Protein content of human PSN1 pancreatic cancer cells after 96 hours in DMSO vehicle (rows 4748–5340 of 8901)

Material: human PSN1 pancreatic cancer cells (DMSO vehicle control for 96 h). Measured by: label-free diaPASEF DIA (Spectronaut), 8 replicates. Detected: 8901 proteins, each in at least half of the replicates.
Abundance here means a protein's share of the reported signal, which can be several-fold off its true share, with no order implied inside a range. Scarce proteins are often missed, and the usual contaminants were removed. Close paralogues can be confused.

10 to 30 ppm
- A0A1W2PQ13 (Major facilitator superfamily domain containing 14A)
- A0A2R8Y455 (COMM domain-containing protein)
- AAR2
- ABCC5
- ABCG1
- ABHD17B
- ABHD6
- ACAD10
- ACBD5
- ADA
- ADAM8
- ADGRL2
- AEBP2
- AFAP1
- AFF1
- AGTRAP
- AIG1
- AKAP11
- AKR1C2
- AKT2
- ALAS1
- ALDH5A1
- ALG12
- ALG13
- ALG8
- ALKBH1
- ALS2
- ANAPC2
- ANGEL2
- ANK2
- ANK3
- ANKH
- ANKIB1
- ANKRD50
- ANKRD52
- AP1S1
- AP4S1
- APBB1
- APBB2
- APH1A
- APPL2
- ARB2A
- ARFGEF3
- ARHGAP21
- ARHGAP27
- ARHGAP6
- ARHGDIB
- ARRB2
- ARRDC1
- ASF1A
- ASL
- ATG13
- ATG2B
- ATP11B
- ATP13A3
- ATP6AP1
- ATP6AP2
- B4GALT1
- B4GAT1
- BACC1
- BANP
- BCL7C
- BEND3
- BET1L
- BLOC1S6
- BNIP2
- BPHL
- BRWD1
- C1orf174
- C2CD5
- C2orf49
- C3orf38
- C8orf33
- CAMKK2
- CANT1
- CARMIL1
- CASP6
- CBLL1
- CBX2
- CCDC127
- CCDC28A
- CCDC50
- CCDC83
- CCDC9B
- CCNH
- CCNK
- CCNL1
- CCNL2
- CCNY
- CD109
- CDH1
- CDK2AP1
- CDK6
- CDKAL1
- CEP170B
- CEP44
- CEP55
- CGGBP1
- CHCHD6
- CHD3
- CHM
- CHMP1A
- CHMP6
- CIP2A
- CLEC16A
- CMTM3
- CMTM4
- CMTR2
- CNOT2
- CNOT8
- COL1A1
- COMMD10
- COMMD9
- COX11
- COX19
- COX7C
- CP
- CRBN
- CREBBP
- CRMP1
- CSNK1E
- CSNK1G3
- CST3
- CTDSP1
- CUEDC2
- CYB5R4
- CYGB
- DAGLB
- DCAKD
- DDB2
- DDHD1
- DDX19B
- DENND1A
- DENND3
- DES
- DGKZ
- DGUOK
- DHRS11
- DHRS7B
- DHX35
- DHX40
- DMTN
- DNAH10
- DNAJC21
- DNAJC6
- DOCK9
- DOLK
- DRAM2
- DUS4L-BCAP29
- ECD
- EDEM3
- EDRF1
- EIF1AD
- ELOVL6
- ELP4
- ENDOD1
- ENG
- ENGASE
- ENO3
- ENPP4
- EPCAM
- EPM2AIP1
- EPN1
- EPPK1
- ERCC1
- ERCC5
- ERRFI1
- ESRP2
- ETNK1
- ETV6
- EVI5
- EYA3
- EZH2
- F2R
- F3
- FADD
- FAIM
- FAM118B
- FAM120B
- FAM210B
- FAM89A
- FASTKD3
- FBXO38
- FBXO4
- FDFT1
- FIBP
- FKBP9
- FLYWCH1
- FN1
- FN3K
- FOCAD
- FOXP1
- FRMD3
- FTH1
- FUCA2
- GALNT10
- GALNT5
- GDAP1
- GDAP2
- GDPD1
- GEMIN6
- GET4
- GGA1
- GID8
- GINS1
- GINS4
- GOLIM4
- GPATCH1
- GPATCH8
- GPN2
- GPR180
- GSDME
- GSKIP
- GSTCD
- GSTT1
- GSTZ1
- GTPBP2
- GTPBP8
- H1-1
- HACD2
- HACL1
- HAUS5
- HDAC6
- HDAC8
- HDDC2
- HDHD3
- HECTD3
- HECTD4
- HELZ
- HMG20B
- HMGN3
- HMGN4
- HOOK2
- HSP90AB3P
- HSP90AB4P
- HSPA6
- IDUA
- IFIH1
- IFT140
- IKBKG
- INO80
- INSR
- INTS15
- INTS8
- IRS1
- ITSN1
- JAG1
- KANSL1
- KAT7
- KATNB1
- KBTBD11
- KCMF1
- KCT2
- KCTD5
- KDM5A
- KIAA0319L
- KIF14
- KIF22
- KIFAP3
- KIFC1
- KLF13
- KPNA5
- KYAT1
- L1RE1
- LAMB2
- LCMT2
- LENG9
- LIAT1
- LIMD1
- LLGL2
- LMCD1
- LPIN2
- LRCH3
- LRP5
- LYN
- LYPLA2
- MALSU1
- MAN2B1
- MAP2K7
- MAP3K5
- MAP4K3
- MAP4K5
- MAPK8
- MAPKAPK2
- MAPKAPK3
- MAU2
- MCRIP1
- MEAF6
- MED13
- MED18
- MED7
- MET
- MFSD3
- MFSD5
- MGLL
- MID1IP1
- MIEN1
- MILR1
- MMACHC
- MOCS2
- MON1B
- MRPS21
- MRPS33
- MSMO1
- MSRA
- MST1R
- MT-ND1
- MTG1
- MTG2
- MTMR12
- MTMR2
- MTMR6
- MYH14
- MYH6
- MYO10
- MYO5C
- N4BP1
- NAA38
- NAB1
- NABP1
- NCOA3
- NCOA6
- NDRG1
- NDUFB2
- NECAP2
- NEK7
- NEMP1
- NEU1
- NFIB
- NKIRAS2
- NKTR
- NME6
- NOPCHAP1
- NPC2
- NR2F2
- NSD3
- NSMAF
- NTSR1
- NUDT2
- NUDT6
- NXT1
- OGFRL1
- OPA3
- OSGEPL1
- P4HTM
- PACC1
- PAGR1
- PAK3
- PALD1
- PAN3
- PANK2
- PARP12
- PARP2
- PAXIP1
- PBK
- PBXIP1
- PCF11
- PCYOX1L
- PDCL3
- PDE4D
- PDE6D
- PDK1
- PFKFB3
- PGM2L1
- PHF10
- PHF2
- PHLDA2
- PI4KB
- PIGG
- PIK3R1
- PIK3R2
- PIN4
- PIP4K2B
- PIP5K1A
- PITHD1
- PLCD1
- PLD1
- PLEKHA7
- PLPP6
- PMF1
- PNISR
- PNMA2
- PNPLA2
- POLA2
- POLR2K
- POLR2L
- POM121C
- POMGNT1
- POMK
- POMT2
- POTEF
- POU2F1
- PPP1R11
- PPP1R13L
- PPP3R1
- PRDM15
- PRMT6
- PRSS1
- PSD3
- PSEN1
- PSMB10
- PTDSS2
- PTK2B
- PTPRM
- PTRHD1
- PTTG1IP
- PVR
- R3HCC1L
- RAB23
- RAB2B
- RAB40C
- RAB4A
- RABAC1
- RAI1
- RASA3
- RFK
- RFLNA
- RFX1
- RGS19
- RHBDD1
- RHPN2
- RING1
- RINT1
- RIOK3
- RIPK1
- RIPK2
- RIPOR1
- RLIG1
- RMND1
- RNASET2
- RNF121
- RNF126
- RNF14
- RNF7
- RPUSD4
- RTL8C
- RUNX1
- RUNX2
- SACS
- SAMD8
- SBF2
- SCAP
- SDF4
- SDR39U1
- SDSL
- SEC14L2
- SEC22A
- SELENOH
- SEPHS2
- SEPTIN10
- SERINC1
- SETD1A
- SETX
- SFXN2
- SGPP1
- SHFL
- SHKBP1
- SIL1
- SIX4
- SKI
- SLC12A9
- SLC15A4
- SLC19A1
- SLC1A3
- SLC25A17
- SLC2A3
- SLC35A2
- SLC35E1
- SLC45A3
- SLC9A8
- SLCO4A1
- SMARCAL1
- SMARCD1
- SMG7
- SMIM13
- SMPDL3B
- SNTB2
- SNX30
- SORCS2
- SOWAHC
- SP140L
- SPAG7
- SPECC1
- SPINDOC
- SPRY1
- SRXN1
- SSBP3
- ST3GAL1
- STK38
- STX6
- STX8
- SUZ12
- SV2A
- SVIL
- SYF2
- TAF5
- TAF6L
- TAOK2
- TAPT1
- TASOR2
- TBC1D2B
- TCF20
- TDRKH
- TFAP4
- TGFBR2
- TGIF1
- TIMM17A
- TIMP3
- TK1
- TLCD4
- TMBIM6
- TMCC3
- TMEM104
- TMEM161B
- TMEM192
- TMEM201
- TMEM209
- TMEM237
- TMEM259
- TMEM51
- TMF1
- TMT1B
- TOMM40L
- TOP3B
- TPX2
- TRADD
- TRAPPC10
- TRAPPC5
- TRAPPC9
- TRIM26
- TRIM27
- TRIM41
- TRPC4AP
- TRUB2
- TSC1
- TSC22D2
- TSPAN15
- TTC13
- TTC19
- TTC5
- TTC9C
- TTI2
- TTPAL
- TXNL4A
- UACA
- UBA7
- UBE2D2
- UBE2G1
- UBIAD1
- UBP1
- UBXN2B
- UBXN6
- ULBP2
- UNK
- USP4
- USP48
- VARS2
- VEZF1
- VPS52
- VPS72
- VPS8
- VRK2
- VWA5A
- WASHC3
- WDR13
- WDR45
- WDR45B
- WWP2
- YEATS4
- YIF1B
- YIPF2
- YJU2
- ZBTB7B
- ZBTB8OS
- ZC3H12C
- ZC3H7A
- ZC3H7B
- ZDHHC5
- ZFYVE16
- ZKSCAN1
- ZMYM4
- ZNF148
- ZNF280C
- ZNF346
- ZNF462
- ZNF571
- ZNF609
- ZNF622
- ZNF629
- ZNF644
- ZNF800
- ZNF830
- ZWILCH